**CHLRE_02g084650v5 (Importin N-terminal domain-containing protein) in Chlamydomonas reinhardtii**

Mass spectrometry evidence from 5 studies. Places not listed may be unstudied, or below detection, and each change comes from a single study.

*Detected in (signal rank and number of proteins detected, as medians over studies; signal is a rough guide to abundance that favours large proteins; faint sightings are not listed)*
cultured cells — #2300 of 7100 (3 studies, 1900 to 4100)

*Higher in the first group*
very low CO2 (24 h) vs high CO2, in wild type, in Chlamydomonas reinhardtii CC-4349 cells grown photoautotrophically: 2.5× (n=6)

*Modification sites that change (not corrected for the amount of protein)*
S809 phosphorylation (CHLRE_02g084650v5): high light for 24 h vs normal light, in Chlamydomonas reinhardtii cells grown photoautotrophically in TP medium (strains CC-124, CC-125 and CC-4375 IFT46::YFP): 1.7× lower (n=12)